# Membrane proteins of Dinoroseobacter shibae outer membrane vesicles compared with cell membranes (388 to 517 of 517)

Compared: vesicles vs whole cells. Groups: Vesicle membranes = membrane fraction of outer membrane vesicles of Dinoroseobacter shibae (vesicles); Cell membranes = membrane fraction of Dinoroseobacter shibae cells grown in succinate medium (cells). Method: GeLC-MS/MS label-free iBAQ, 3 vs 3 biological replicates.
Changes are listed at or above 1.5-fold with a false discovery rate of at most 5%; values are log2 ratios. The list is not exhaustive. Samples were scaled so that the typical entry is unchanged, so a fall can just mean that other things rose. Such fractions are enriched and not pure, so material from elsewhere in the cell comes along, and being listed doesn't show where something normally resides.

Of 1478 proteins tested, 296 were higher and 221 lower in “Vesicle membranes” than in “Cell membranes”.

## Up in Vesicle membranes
id	protein_name	log2_ratio	consistent_replicates
Dshi_1334	tetratricopeptide TPR_2 repeat protein[Dinoroseobacter shibae DFL-12 DSM 16493]	+3.1	3/3
Dshi_1845	putative flagellar motor switch protein fliG[Dinoroseobacter shibae DFL-12 DSM 16493]	+3.1	3/3
Dshi_1728	arginyl-tRNA synthetase[Dinoroseobacter shibae DFL-12 DSM 16493]	+3.1	3/3
Dshi_2664	Leucine-binding protein domain-containing protein	+3.1	3/3
Dshi_0315	ribosomal large subunit pseudouridine synthase[Dinoroseobacter shibae DFL-12 DSM 16493]	+3.1	2/2
Dshi_0547	ABC-type sugar / sn-glycerol 3-phosphate[Dinoroseobacter shibae DFL-12 DSM 16493]	+3.1	3/3
Dshi_1227	malate synthase G[Dinoroseobacter shibae DFL-12 DSM 16493]	+3.0	3/3
Dshi_1099	peptide methionine sulfoxide reductase[Dinoroseobacter shibae DFL-12 DSM 16493]	+3.0	3/3
Dshi_3492	23S rRNA (uracil-5-)-methyltransferase RumA[Dinoroseobacter shibae DFL-12 DSM 16493]	+3.0	3/3
Dshi_2682	aminomethyltransferase, glycine cleavage system[Dinoroseobacter shibae DFL-12 DSM 16493]	+3.0	3/3
Dshi_2130	putative colicin V production protein[Dinoroseobacter shibae DFL-12 DSM 16493]	+3.0	3/3
Dshi_3210	putative phospholipase D protein[Dinoroseobacter shibae DFL-12 DSM 16493]	+3.0	3/3
Dshi_3011	ABC transporter related[Dinoroseobacter shibae DFL-12 DSM 16493]	+3.0	3/3
ndk	Nucleoside diphosphate kinase	+3.0	3/3
Dshi_1519	Uncharacterized protein	+3.0	3/3
Dshi_2416	cell division protein[Dinoroseobacter shibae DFL-12 DSM 16493]	+2.9	3/3
Dshi_0361	peptidase M16 protein[Dinoroseobacter shibae DFL-12 DSM 16493]	+2.9	3/3
Dshi_1195	TRAP transporter solute receptor[Dinoroseobacter shibae DFL-12 DSM 16493]	+2.9	3/3
Dshi_1443	TRAP transporter solute receptor[Dinoroseobacter shibae DFL-12 DSM 16493]	+2.9	3/3
Dshi_2806	putative sulfur oxidation protein[Dinoroseobacter shibae DFL-12 DSM 16493]	+2.9	3/3
Dshi_2000	D-xylose-binding periplasmic protein xylF[Dinoroseobacter shibae DFL-12 DSM 16493]	+2.9	3/3
Dshi_2405	Peptidoglycan binding-like domain-containing protein	+2.9	3/3
Dshi_1330	biotin--acetyl-CoA-carboxylase ligase[Dinoroseobacter shibae DFL-12 DSM 16493]	+2.9	2/2
Dshi_2189	2,3-cyclic-nucleotide 2-phosphodiesterase[Dinoroseobacter shibae DFL-12 DSM 16493]	+2.9	3/3
rpsG	Small ribosomal subunit protein uS7	+2.8	3/3
Dshi_1652	putative bacterial solute-binding protein 1[Dinoroseobacter shibae DFL-12 DSM 16493]	+2.8	3/3
dapE	Succinyl-diaminopimelate desuccinylase	+2.8	3/3
pcm	Protein-L-isoaspartate O-methyltransferase	+2.8	3/3
gltX2	Glutamate--tRNA ligase 2	+2.8	3/3
Dshi_2850	putative ATPase[Dinoroseobacter shibae DFL-12 DSM 16493]	+2.8	3/3
Dshi_2267	Putative Flp pilus-assembly TadG-like N-terminal domain-containing protein	+2.8	3/3
Dshi_1704	putative high-affinity zinc uptake system[Dinoroseobacter shibae DFL-12 DSM 16493]	+2.7	3/3
Dshi_1353	extracellular solute-binding protein family 1[Dinoroseobacter shibae DFL-12 DSM 16493]	+2.7	3/3
Dshi_3568	Uncharacterized protein	+2.7	3/3
Dshi_0217	electron transfer flavoprotein beta subunit[Dinoroseobacter shibae DFL-12 DSM 16493]	+2.7	3/3
Dshi_0279	Lipoprotein	+2.7	3/3
Dshi_0116	TRAP dicarboxylate transporter- DctP subunit[Dinoroseobacter shibae DFL-12 DSM 16493]	+2.7	3/3
Dshi_0849	5-Nucleotidase domain protein[Dinoroseobacter shibae DFL-12 DSM 16493]	+2.7	3/3
Dshi_1490	extracellular solute-binding protein family 5[Dinoroseobacter shibae DFL-12 DSM 16493]	+2.7	3/3
Dshi_2879	Uncharacterized protein	+2.7	3/3
Dshi_0267	Parvulin-like PPIase	+2.7	3/3
Dshi_1928	Uncharacterized protein	+2.7	3/3
Dshi_3841	NADP(+) dependent glutamate dehydrogenase[Dinoroseobacter shibae DFL-12 DSM 16493]	+2.6	3/3
Dshi_1948	putative basic membrane protein[Dinoroseobacter shibae DFL-12 DSM 16493]	+2.6	3/3
Dshi_2971	Aspartyl-trna synthetase	+2.6	3/3
Dshi_3057	MJ0042 family finger-like protein[Dinoroseobacter shibae DFL-12 DSM 16493]	+2.6	3/3
Dshi_1570	Lipoprotein	+2.6	3/3
Dshi_0365	anti-ECFsigma factor[Dinoroseobacter shibae DFL-12 DSM 16493]	+2.6	3/3
Dshi_0912	thiazole biosynthesis family protein[Dinoroseobacter shibae DFL-12 DSM 16493]	+2.6	3/3
Dshi_3397	TRAP transporter - DctP subunit[Dinoroseobacter shibae DFL-12 DSM 16493]	+2.6	3/3
Dshi_1850	DUF1223 domain-containing protein	+2.6	3/3
Dshi_0113	redoxin[Dinoroseobacter shibae DFL-12 DSM 16493]	+2.5	3/3
Dshi_1716	Outer membrane protein assembly factor BamE domain-containing protein	+2.5	3/3
Dshi_1139	peptidase U62 modulator of DNA gyrase[Dinoroseobacter shibae DFL-12 DSM 16493]	+2.5	3/3
Dshi_1545	putative extracellular solute-binding protein[Dinoroseobacter shibae DFL-12 DSM 16493]	+2.5	3/3
Dshi_1392	DUF2155 domain-containing protein	+2.5	3/3
Dshi_3370	enoyl-CoA hydratase/isomerase[Dinoroseobacter shibae DFL-12 DSM 16493]	+2.5	2/2
Dshi_3512	hydroxyneurosporene dehydrogenase[Dinoroseobacter shibae DFL-12 DSM 16493]	+2.5	3/3
Dshi_2254	putative polysaccharide export protein[Dinoroseobacter shibae DFL-12 DSM 16493]	+2.4	3/3
Dshi_2774	putative inositol-1-monophosphatase[Dinoroseobacter shibae DFL-12 DSM 16493]	+2.4	2/2
Dshi_2832	Leucine-binding protein domain-containing protein	+2.4	3/3
Dshi_2156	fructose-bisphosphate aldolase[Dinoroseobacter shibae DFL-12 DSM 16493]	+2.3	3/3
Dshi_0166	threonine-phosphate decarboxylase[Dinoroseobacter shibae DFL-12 DSM 16493]	+2.3	2/2
Dshi_2038	putative altronate hydrolase[Dinoroseobacter shibae DFL-12 DSM 16493]	+2.3	3/3
Dshi_2914	putative alpha/beta hydrolase[Dinoroseobacter shibae DFL-12 DSM 16493]	+2.3	3/3
Dshi_1727	SPOR domain-containing protein	+2.3	3/3
Dshi_3123	Uncharacterized protein conserved in bacteria	+2.3	3/3
Dshi_2098	putative outer membrane protein tolC[Dinoroseobacter shibae DFL-12 DSM 16493]	+2.2	3/3
Dshi_3067	acetoacetyl-CoA reductase[Dinoroseobacter shibae DFL-12 DSM 16493]	+2.2	3/3
Dshi_2662	Solute-binding protein family 3/N-terminal domain-containing protein	+2.2	3/3
rimM	Ribosome maturation factor RimM	+2.2	2/2
Dshi_1358	short-chain dehydrogenase/reductase SDR[Dinoroseobacter shibae DFL-12 DSM 16493]	+2.1	3/3
Dshi_0561	ABC-type cobalamin/Fe3+-siderophores transport[Dinoroseobacter shibae DFL-12 DSM 16493]	+2.1	3/3
Dshi_0791	protein of unknown function DUF541[Dinoroseobacter shibae DFL-12 DSM 16493]	+2.1	3/3
Dshi_2924	pyrophosphate phospho-hydrolase[Dinoroseobacter shibae DFL-12 DSM 16493]	+2.1	3/3
Dshi_2047	ABC-type transport auxiliary lipoprotein component domain-containing protein	+2.1	3/3
Dshi_1679	Lipoprotein	+2.1	3/3
Dshi_1499	hypothetical protein[Dinoroseobacter shibae DFL-12 DSM 16493]	+2.0	3/3
Dshi_1171	penicillin-binding protein[Dinoroseobacter shibae DFL-12 DSM 16493]	+2.0	3/3
Dshi_0216	electron transfer flavoprotein alpha subunit[Dinoroseobacter shibae DFL-12 DSM 16493]	+2.0	3/3
Dshi_0891	cysteine synthase A[Dinoroseobacter shibae DFL-12 DSM 16493]	+2.0	3/3
Dshi_1937	YcjX-like family protein[Dinoroseobacter shibae DFL-12 DSM 16493]	+2.0	3/3
Dshi_0410	Uncharacterized protein	+1.9	3/3
hemE	Uroporphyrinogen decarboxylase	+1.9	3/3
pgk	Phosphoglycerate kinase	+1.8	3/3
Dshi_1888	phosphoribosylglycinamide formyltransferase[Dinoroseobacter shibae DFL-12 DSM 16493]	+1.8	3/3
Dshi_2343	Uncharacterized protein	+1.8	3/3
Dshi_1007	3-oxoadipate enol-lactonase[Dinoroseobacter shibae DFL-12 DSM 16493]	+1.7	3/3
Dshi_0390	D-ribose-binding periplasmic protein precursor[Dinoroseobacter shibae DFL-12 DSM 16493]	+1.7	3/3
Dshi_1646	inosine-5-monophosphate dehydrogenase[Dinoroseobacter shibae DFL-12 DSM 16493]	+1.7	3/3
tsf	Elongation factor Ts	+1.7	3/3
Dshi_0362	peptidase M16 protein[Dinoroseobacter shibae DFL-12 DSM 16493]	+1.6	3/3
Dshi_3326	TRAP transporter - DctP subunit[Dinoroseobacter shibae DFL-12 DSM 16493]	+1.6	3/3
Dshi_3381	POTRA domain-containing protein	+1.5	3/3
Dshi_1615	Invasion associated locus B family protein	+1.5	3/3
Dshi_3055	protein of unknown function DUF214[Dinoroseobacter shibae DFL-12 DSM 16493]	+1.4	3/3

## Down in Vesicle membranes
id	protein_name	log2_ratio	consistent_replicates
Dshi_0326	GTP-binding protein[Dinoroseobacter shibae DFL-12 DSM 16493]	-2.1	2/2
Dshi_3385	tetratricopeptide[Dinoroseobacter shibae DFL-12 DSM 16493]	-2.0	3/3
Dshi_1951	RND efflux pump membrane fusion protein barrel-sandwich domain-containing protein	-2.0	3/3
Dshi_2711	aerobic cobaltochelatase subunit cobS[Dinoroseobacter shibae DFL-12 DSM 16493]	-2.0	3/3
Dshi_1326	NADH-ubiquinone oxidoreductase chain 4L[Dinoroseobacter shibae DFL-12 DSM 16493]	-2.0	3/3
Dshi_2736	Protein HflK[Dinoroseobacter shibae DFL-12 DSM 16493]	-2.0	3/3
bchL	Light-independent protochlorophyllide reductase iron-sulfur ATP-binding protein	-2.0	3/3
yidC	Membrane protein insertase YidC	-1.9	3/3
Dshi_0337	ATPases involved in chromosome partitioning-like[Dinoroseobacter shibae DFL-12 DSM 16493]	-1.9	3/3
rplP	Large ribosomal subunit protein uL16	-1.9	3/3
rpsB	Small ribosomal subunit protein uS2	-1.9	3/3
Dshi_1964	FkbH like protein	-1.9	3/3
Dshi_3045	putative glycosyl transferase[Dinoroseobacter shibae DFL-12 DSM 16493]	-1.8	3/3
Dshi_3866	glycosyl transferase group 1 domain protein[Dinoroseobacter shibae DFL-12 DSM 16493]	-1.8	3/3
Dshi_2344	integral membrane sensor signal transduction[Dinoroseobacter shibae DFL-12 DSM 16493]	-1.8	2/2
Dshi_3022	PfkB domain protein[Dinoroseobacter shibae DFL-12 DSM 16493]	-1.8	3/3
Dshi_1156	transcriptional regulator[Dinoroseobacter shibae DFL-12 DSM 16493]	-1.8	3/3
Dshi_3367	2-polyprenylphenol 6-hydroxylase[Dinoroseobacter shibae DFL-12 DSM 16493]	-1.8	3/3
Dshi_2197	hypothetical protein[Dinoroseobacter shibae DFL-12 DSM 16493]	-1.8	3/3
Dshi_1080	integral membrane sensor signal transduction[Dinoroseobacter shibae DFL-12 DSM 16493]	-1.8	3/3
Dshi_3524	reaction center protein M chain[Dinoroseobacter shibae DFL-12 DSM 16493]	-1.8	3/3
Dshi_1163	efflux transporter[Dinoroseobacter shibae DFL-12 DSM 16493]	-1.8	3/3
secB	Protein-export protein SecB	-1.8	3/3
Dshi_2886	dihydrolipoyl dehydrogenase[Dinoroseobacter shibae DFL-12 DSM 16493]	-1.7	3/3
Dshi_2019	putative glutamate synthase	-1.7	3/3
Dshi_4121	glycosyl transferase family 2[Dinoroseobacter shibae DFL-12 DSM 16493]	-1.7	3/3
Dshi_3609	heavy metal translocating P-type ATPase[Dinoroseobacter shibae DFL-12 DSM 16493]	-1.7	3/3
Dshi_0377	Uncharacterized protein	-1.7	3/3
Dshi_1504	lipid-A-disaccharide synthase[Dinoroseobacter shibae DFL-12 DSM 16493]	-1.6	3/3
Dshi_1569	Trk system potassium uptake protein[Dinoroseobacter shibae DFL-12 DSM 16493]	-1.6	3/3
Dshi_0171	sirohydrochlorin cobaltochelatase[Dinoroseobacter shibae DFL-12 DSM 16493]	-1.5	3/3
Dshi_1807	putative universal stress protein[Dinoroseobacter shibae DFL-12 DSM 16493]	-1.5	3/3
Dshi_2317	cyclopropane-fatty-acyl-phospholipid synthase[Dinoroseobacter shibae DFL-12 DSM 16493]	-1.5	3/3
Dshi_2931	ribose-phosphate pyrophosphokinase[Dinoroseobacter shibae DFL-12 DSM 16493]	-1.5	3/3